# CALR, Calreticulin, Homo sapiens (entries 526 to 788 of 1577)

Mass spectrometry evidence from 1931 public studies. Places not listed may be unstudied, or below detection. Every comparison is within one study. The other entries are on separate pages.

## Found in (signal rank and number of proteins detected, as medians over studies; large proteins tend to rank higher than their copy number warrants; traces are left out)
• LNCaP cells; #120 of 5000 (8 studies, middle half 34 to 150)
• iPSC-derived neuronal cells; #150 of 7600 (1 study)
• lung tumor; #120 of 4700 (5 studies, 63 to 390)
• pheochromocytoma cells; #100 of 3600 (1 study)
• articular chondrocytes; #110 of 4000 (2 studies, 22 to 190)
• visceral adipose tissue; #80 of 2300 (3 studies, 66 to 210)
• U-87 MG cells; #120 of 5200 (4 studies, 58 to 730)
• urinary bladder; #94 of 3100 (2 studies, 93 to 95)
• medulloblastoma; #150 of 7700 (2 studies, 97 to 200)
• foreskin fibroblasts; #93 of 3000 (3 studies, 26 to 110)
• medulla-derived Silk-Ovarioids; #41 of 580 (1 study)
• MOLT-4 cells; #130 of 5600 (2 studies, 120 to 130)
• HUVEC-CS cells; #130 of 5900 (1 study)
• colorectal tumor; #110 of 4000 (5 studies, 54 to 190)
• A549 cells; #140 of 6200 (33 studies, middle half 110 to 170)
• air-liquid interface bronchial epithelial cultures (Homo sapiens with Rhinovirus C); #76 of 1900 (1 study)
• HCT-15 cells; #130 of 5900 (2 studies, 120 to 140)
• frontal lobe; #96 of 3000 (1 study)
• PL45 cells; #88 of 2500 (1 study)
• neural stem cell spheroids; #91 of 2600 (1 study)
• LUHMES cells; #120 of 4700 (2 studies, 76 to 170)
• exocrine pancreas parenchyma; #89 of 2500 (1 study)
• glioblastoma; #110 of 3400 (8 studies, middle half 64 to 320)
• pancreas; #92 of 2600 (7 studies, 14 to 470)
• ES-2 cells; #130 of 4800 (1 study)
• ascending colon; #87 of 2300 (1 study)
• CD8+ T cells; #89 of 2400 (4 studies, 35 to 120)
• NCI-H1650 cells; #110 of 3300 (1 study)
• HEK293T cells; #130 of 4900 (49 studies, middle half 93 to 200)
• iPSC-derived cardioids; #120 of 4600 (1 study)
• OCI cells; #99 of 2900 (1 study)
• brain organoids (Homo sapiens with Oropouche virus); #130 of 5200 (1 study)
• olfactory mucosa; #110 of 3300 (1 study)
• iPSC-derived cortical neurons; #140 of 5500 (2 studies, 120 to 150)
• MKL-1 cells (Homo sapiens with Merkel cell polyomavirus); #120 of 3900 (1 study)
• NCI-H660 cells; #180 of 9500 (1 study)
• blood neutrophils; #110 of 3500 (10 studies, middle half 92 to 150)
• paraganglioma; #110 of 3500 (1 study)
• SUIT-2.028 cells; #79 of 1700 (1 study)
• SNU-C5 cells (Homo sapiens with Escherichia coli); #180 of 9100 (1 study)
• HMy2.C1R cells; #170 of 7700 (1 study)
• intrahepatic cholangiocarcinoma cell lines; #100 of 2700 (1 study)
• MOLM-13 cells; #140 of 4800 (4 studies, 23 to 900)
• umbilical cord blood; #91 of 2200 (1 study)
• osteosarcoma cells; #160 of 7100 (1 study)
• HK-2 cells; #130 of 4600 (2 studies, 29 to 240)
• Hs 766T cells; #96 of 2400 (2 studies, 84 to 110)
• intermediate monocytes; #130 of 4100 (1 study)
• SEM cells; #180 of 8100 (1 study)
• SW620 cells; #140 of 5000 (6 studies, 95 to 260)
• chronic lymphocytic leukemia cells; #120 of 3800 (3 studies, 100 to 170)
• ovarian carcinoma; #130 of 4400 (1 study)
• Patu-T cells; #110 of 2800 (1 study)
• Huh7 xenograft tumor (Homo sapiens with Mus musculus); #140 of 4400 (1 study)
• BLM cells; #180 of 7700 (1 study)
• AMO-1 cells; #130 of 3900 (2 studies, 73 to 180)
• A375R cells; #150 of 5600 (1 study)
• AsPC-1 cells; #130 of 4000 (3 studies, 87 to 170)
• kidney tubulointerstitium; #170 of 6800 (1 study)
• craniopharyngioma; #120 of 3600 (1 study)
• SQ20B cells; #120 of 3200 (1 study)
• RD cells (Homo sapiens with Enterovirus A71); #110 of 2600 (1 study)
• UM-UC-3 cells; #130 of 4100 (2 studies, 80 to 190)
• SNU-C5 cells; #190 of 8000 (1 study)
• MO3.13 cells; #90 of 1800 (4 studies, 26 to 360)
• Merkel cell carcinoma xenograft tumor (Homo sapiens with Mus musculus); #220 of 11000 (1 study)
• BT-474 cells; #160 of 5800 (4 studies, 140 to 180)
• MFM223 and MDA-MB-231 cells; #180 of 6900 (1 study)
• WM-266-4 cells; #110 of 2500 (1 study)
• prostate cancer cells; #140 of 4500 (4 studies, 30 to 470)
• H292 cells; #88 of 1700 (1 study)
• pelvis bone marrow; #160 of 5500 (1 study)
• activated CD4+ T cells; #130 of 3400 (1 study)
• pancreatic neuroendocrine neoplasm; #180 of 7000 (1 study)
• WaGa cells (Homo sapiens with Merkel cell polyomavirus); #140 of 4200 (1 study)
• placental villi (Homo sapiens with Zika virus); #120 of 3200 (1 study)
• double-positive cells; #170 of 5800 (1 study)
• colon submucosa/wall; #120 of 3000 (1 study)
• intracellular in epithelial cells (Pseudomonas aeruginosa with Homo sapiens); #140 of 4200 (1 study)
• thymus; #120 of 3100 (1 study)
• epithelial cells; #120 of 2900 (1 study)
• pancreatic tumor stroma; #98 of 1900 (1 study)
• lung; #120 of 3100 (11 studies, middle half 70 to 150)
• ChiPS4 cells; #140 of 3900 (1 study)
• Caki-2 cells; #100 of 2100 (2 studies, 84 to 120)
• embryonic stem cells; #190 of 7100 (6 studies, 83 to 340)
• vertebral bone marrow; #63 of 760 (1 study)
• glioblastoma tumor; #130 of 3100 (1 study)
• A549 cells (Homo sapiens with Severe acute respiratory syndrome coronavirus 2); #150 of 4100 (4 studies, 85 to 230)
• nasal mucosa; #110 of 2400 (2 studies, 81 to 150)
• NCI-H292 cells; #100 of 2000 (1 study)
• glioma stem cells; #200 of 7000 (3 studies, 18 to 300)
• IMR-32 cells; #130 of 3200 (1 study)
• epiretinal membrane; #79 of 1200 (1 study)
• H4 neuroglioma cells; #140 of 3500 (1 study)
• trophectoderm-like cells; #220 of 8600 (1 study)
• OV81.2 cells; #200 of 7200 (1 study)
• podocytes; #120 of 2700 (2 studies, 92 to 150)
• medulloblastoma tumor; #210 of 8300 (1 study)
• JSQ-3 cells; #130 of 3300 (1 study)
• MKN45 cells; #120 of 2400 (1 study)
• hepatocyte-like cells; #140 of 3300 (1 study)
• colon organoids; #140 of 3300 (3 studies, 87 to 450)
• retina; #150 of 4100 (2 studies, 110 to 200)
• memory T cells; #180 of 5500 (1 study)
• dorsolateral prefrontal cortex; #130 of 2800 (1 study)
• placental villi; #140 of 3200 (1 study)
• MCF10A cells; #140 of 3400 (11 studies, middle half 100 to 170)
• meningioma; #80 of 1100 (3 studies, 19 to 87)
• distal colon; #97 of 1600 (1 study)
• A431 cells; #190 of 6200 (4 studies, 97 to 820)
• iPSC-derived skeletal muscle cells; #84 of 1200 (1 study)
• JeKo-1 cells; #180 of 5500 (1 study)
• CD4+ T cells; #130 of 2700 (5 studies, 50 to 340)
• induced regulatory T cells; #150 of 3500 (1 study)
• organotypic epidermis; #210 of 6700 (1 study)
• Mast97 cells; #240 of 8700 (1 study)
• neutrophils; #140 of 3100 (4 studies, 49 to 200)
• A549 cells (Homo sapiens with Human adenovirus C serotype 5); #190 of 5600 (1 study)
• MDA-MB-435 cells; #120 of 2000 (1 study)
• SNU-475 cells; #82 of 1000 (1 study)
• pancreatic ductal adenocarcinoma cells; #98 of 1400 (1 study)
• lymph node perfusate; #100 of 1500 (1 study)
• skin-derived mast cells; #170 of 4100 (1 study)
• hCMEC/D3 cells; #200 of 5500 (2 studies, 41 to 350)
• NUGC-4 cells; #130 of 2300 (1 study)
• MKN cells; #130 of 2200 (1 study)
• H460 cells; #180 of 4800 (2 studies, 69 to 300)
• white blood cells; #120 of 2100 (2 studies, 120 to 130)
• A549-hACE2 cells; #220 of 6700 (1 study)
• infrarenal aorta; #130 of 2300 (1 study)
• neurons; #210 of 5800 (1 study)
• cortical neurons; #130 of 2200 (1 study)
• NT2 cells; #220 of 6100 (2 studies, 41 to 390)
• iPSC-derived dopaminergic neurons; #260 of 8800 (1 study)
• HaCaT cells (Homo sapiens with Human alphaherpesvirus 1); #210 of 5800 (1 study)
• A549 cells (Homo sapiens with Influenza B virus); #210 of 5300 (1 study)
• lung adenocarcinoma cells; #210 of 5600 (3 studies, 43 to 630)
• proximal colon; #110 of 1600 (1 study)
• SK-BR-3 cells; #220 of 5600 (3 studies, 120 to 250)
• KCNR cells; #270 of 8700 (1 study)
• BEAS-2B cells; #150 of 2500 (3 studies, 25 to 220)
• A549-hACE2 cells (Homo sapiens with Severe acute respiratory syndrome coronavirus 2); #240 of 6700 (1 study)
• 143B cells; #200 of 4500 (1 study)
• patient-derived tumoroids; #240 of 6600 (1 study)
• naive T cells; #220 of 5400 (1 study)
• prostate cancer organoids; #260 of 7100 (1 study)
• induced neurons; #230 of 5900 (5 studies, 22 to 360)
• HT-29 cells; #260 of 7100 (6 studies, 110 to 620)
• skin organoid epidermis; #260 of 7100 (1 study)
• cerebral thrombus; #71 of 530 (1 study)
• WM989-A6-G3 cells; #52 of 280 (1 study)
• SW1710 cells; #160 of 2500 (1 study)
• OE19 cells; #180 of 3200 (1 study)
• synovial membrane; #260 of 7000 (1 study)
• endothelial cells; #160 of 2700 (2 studies, 47 to 280)
• DU145 cells; #250 of 6200 (2 studies, 200 to 300)
• mitral valve; #180 of 3000 (1 study)
• SK-N-BE(2)-C cells; #220 of 4700 (1 study)
• colon; #190 of 3500 (10 studies, middle half 100 to 230)
• iPSC-derived midbrain progenitor cells; #270 of 6700 (1 study)
• MAST109 cells; #310 of 8700 (1 study)
• D283 Med cells; #320 of 9600 (1 study)
• regulatory T cells; #180 of 3100 (1 study)
• leukocytes; #99 of 880 (1 study)
• iris; #180 of 2800 (1 study)
• SK-N-BE(2) cells; #270 of 6600 (2 studies, 100 to 440)
• HFE145 cells; #160 of 2400 (1 study)
• blood platelets; #150 of 1900 (3 studies, 65 to 220)
• VL-17A cells; #260 of 6100 (1 study)
• ovary; #200 of 3600 (2 studies, 130 to 280)
• gingiva; #130 of 1400 (1 study)
• UMRC-2 cells; #170 of 2400 (1 study)
• dentate gyrus; #240 of 4900 (1 study)
• C1R cells; #160 of 2200 (1 study)
• adipose-derived mesenchymal stromal cells; #26 of 57 (1 study)
• subcutaneous adipose tissue; #190 of 3100 (4 studies, 73 to 400)
• breast; #180 of 2600 (5 studies, 120 to 380)
• NCM460 cells; #130 of 1300 (1 study)
• H9 embryonic stem cells; #230 of 4600 (1 study)
• sperm; #180 of 2600 (9 studies, middle half 110 to 330)
• upper respiratory tract swabs (Homo sapiens with Severe acute respiratory syndrome coronavirus 2); #120 of 1200 (1 study)
• tonsil; #210 of 3600 (2 studies)
• VM-Cub-1 cells; #170 of 2400 (1 study)
• oral squamous cell carcinoma; #240 of 4600 (1 study)
• thoracic aorta; #290 of 6800 (1 study)
• premotor cortex; #210 of 3700 (1 study)
• dermal interstitial fluid; #130 of 1300 (1 study)
• bile duct; #180 of 2800 (2 studies, 15 to 350)
• esophagus; #190 of 2800 (6 studies, 42 to 320)
• kidney; #190 of 2700 (10 studies, middle half 100 to 250)
• LNCaP-abl cells; #160 of 1900 (1 study)
• articular cartilage; #220 of 3800 (2 studies, 110 to 340)
• melanoma; #310 of 7300 (3 studies, 83 to 430)
• motor cortex; #200 of 3000 (1 study)
• thrombus; #160 of 1800 (2 studies, 97 to 210)
• spleen; #210 of 3200 (1 study)
• teratoma; #220 of 3400 (1 study)
• CD3+ T cells; #210 of 3100 (1 study)
• Burkitt lymphoma tumor; #260 of 4900 (1 study)
• dental pulp; #110 of 870 (1 study)
• HaCaT cells; #180 of 2300 (10 studies, middle half 140 to 190)
• NUGC cells; #180 of 2200 (1 study)
• gingival fibroblasts (Homo sapiens with Human alphaherpesvirus 1); #280 of 5200 (1 study)
• neuroepithelial stem cells; #220 of 3200 (1 study)
• tumor; #300 of 6200 (1 study)
• cerebellar cortex; #150 of 1500 (1 study)
• hematopoietic stem cells; #230 of 3500 (1 study)
• pancreatic stroma; #180 of 2000 (1 study)
• olfactory bulb; #220 of 3000 (2 studies, 210 to 230)
• inner foreskin; #97 of 580 (1 study)
• colorectal adenoma; #290 of 5200 (2 studies, 240 to 340)
• HCA2 fibroblasts; #180 of 2000 (1 study)
• temporal artery; #260 of 4200 (1 study)
• gingival crevicular fluid (Homo sapiens with microbial community); #200 of 2500 (1 study)
• 3D intestinal model; #130 of 1100 (1 study)
• sonicate fluid; #180 of 1900 (2 studies, 100 to 250)
• colon goblet cells; #340 of 6800 (1 study)
• differentiated neurons; #230 of 3200 (1 study)
• right atrial appendage; #260 of 3900 (1 study)
• anus; #210 of 2600 (1 study)
• skin mast cells; #220 of 2900 (1 study)
• terminal ileum; #160 of 1500 (1 study)
• conventional CD4+ T cells; #230 of 3000 (1 study)
• giant cell tumor of bone cells; #350 of 7000 (1 study)
• NCI-H23 cells; #310 of 5400 (2 studies, 200 to 420)
• esophageal epithelium; #210 of 2500 (1 study)
• brainstem; #270 of 4000 (1 study)
• 3D intestinal model (Homo sapiens with Entamoeba histolytica); #150 of 1200 (1 study)
• Huh7 cells (Homo sapiens with Zika virus); #180 of 1800 (1 study)
• B cells; #230 of 2900 (3 studies, 87 to 990)
• ocular surface; #170 of 1600 (1 study)
• uterine fluid; #210 of 2400 (1 study)
• carotid atherosclerotic plaque; #240 of 3000 (2 studies, 100 to 370)
• nasal secretions; #160 of 1400 (1 study)
• femoral artery; #260 of 3600 (1 study)
• MD55A3 cells; #380 of 7700 (1 study)
• outer foreskin; #110 of 600 (1 study)
• SUP-T1 cells; #220 of 2700 (2 studies, 200 to 250)
• cervical squamous cell carcinoma cells; #350 of 6300 (1 study)
• jejunal enterocytes; #340 of 6200 (1 study)
• prostate; #220 of 2500 (5 studies, 58 to 300)
• abdominal aorta; #110 of 600 (1 study)
• dentin; #48 of 120 (1 study)
• mural thrombus; #190 of 1700 (1 study)
• thyroid; #200 of 1900 (3 studies, 65 to 250)
• cerebellum; #280 of 3700 (5 studies, 140 to 480)
• occipital artery; #300 of 4200 (1 study)
• Huh1 cells; #350 of 5900 (2 studies, 340 to 370)
• adrenal gland; #370 of 6300 (3 studies, 160 to 590)
• cultured breast cell line; #390 of 6900 (1 study)
• muscle-tendon tissue; #260 of 3000 (1 study)
• pleura; #350 of 5500 (1 study)
• MSTO-211H spheroids; #90 of 360 (1 study)
• adipose tissue mast cells; #260 of 3000 (1 study)
• right atrium; #350 of 5200 (2 studies, 320 to 370)
• skin tumor; #280 of 3500 (2 studies, 64 to 510)
• vertebral bone; #91 of 360 (1 study)
• amniotic fluid cells; #200 of 1800 (3 studies, 20 to 210)
• coronary artery; #140 of 880 (1 study)
• frontal cortex; #290 of 3500 (6 studies, 170 to 950)
• left ventricle; #350 of 5000 (5 studies, 270 to 440)
• lung fibroblasts on scaffold; #98 of 390 (1 study)